I79_017261 KTEL motif-containing protein 1 in Cricetulus griseus

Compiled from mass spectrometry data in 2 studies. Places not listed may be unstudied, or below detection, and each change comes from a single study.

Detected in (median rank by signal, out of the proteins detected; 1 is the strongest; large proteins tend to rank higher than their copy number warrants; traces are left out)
- CHO-K1GS cells [#1900 of 4700 (1 study)]
- CHO-K1 cells [#3200 of 5500 (1 study)]

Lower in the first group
- non-antibody-producing CHO-K1GS cells grown in shake-flask culture | stationary phase (168 h) vs exponential growth phase (96 h) | 1.5x (n=4)